== Homo sapiens RBM46 – Probable RNA-binding protein 46 ==

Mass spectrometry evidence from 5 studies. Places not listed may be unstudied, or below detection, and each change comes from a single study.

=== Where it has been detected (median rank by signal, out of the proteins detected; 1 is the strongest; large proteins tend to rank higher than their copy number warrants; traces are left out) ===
- bronchial epithelial cells [#1600 of 3700 (1 study)]
- testis [#3200 of 5700 (1 study)]
- embryoid bodies [#4500 of 9500 (1 study)]

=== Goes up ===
- human CHLA-10 Ewing sarcoma cells with doxycycline-inducible EWSR1-FLI1 shRNA; doxycycline-induced EWSR1-FLI1 knockdown vs untreated: 1.9-fold (n=3)
- formalin-fixed paraffin-embedded liver tissue from patients with hepatocellular carcinoma; lymphocyte-rich hepatocellular carcinoma vs adjacent normal tissue: 2.3-fold (n=13)

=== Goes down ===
- embryoid bodies differentiated from human HS980 embryonic stem cells vs human HS980 embryonic stem cells; embryoid body differentiation vs undifferentiated stem cells: 2.1-fold (n=3)